## tcp-1, T-complex protein 1 subunit delta in Gallus gallus

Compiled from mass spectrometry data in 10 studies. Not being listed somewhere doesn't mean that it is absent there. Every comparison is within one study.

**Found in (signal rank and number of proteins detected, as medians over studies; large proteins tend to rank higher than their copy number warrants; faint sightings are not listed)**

  DT40 cells	no. 53 of 6100 (1 study)
  chondrogenic micromass culture	no. 77 of 5900 (1 study)
  brain	no. 100 of 6300 (1 study)
  midbrain	no. 150 of 5800 (1 study)
  embryonic fibroblasts	no. 100 of 2300 (1 study)
  skeletal muscle	no. 110 of 1000 (1 study)
  bursa of Fabricius (Gallus gallus with Reticuloendotheliosis virus)	no. 300 of 5600 (1 study)
  liver	no. 390 of 3300 (2 studies, 140 to 640)
  breast muscle	no. 600 of 1300 (1 study)

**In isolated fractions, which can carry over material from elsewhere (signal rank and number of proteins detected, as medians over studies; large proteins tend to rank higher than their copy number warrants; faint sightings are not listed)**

  pectoralis major muscle, sarcoplasmic reticulum	no. 450 of 1700 (1 study)

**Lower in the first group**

  day 15 vs day 1 of chondrogenic culture — chondrogenic micromass cultures from chicken embryonic limb bud chondroprogenitor cells — 2× (n=3)
  day 6 vs day 1 of chondrogenic culture — chondrogenic micromass cultures from chicken embryonic limb bud chondroprogenitor cells — 2.6× (n=3)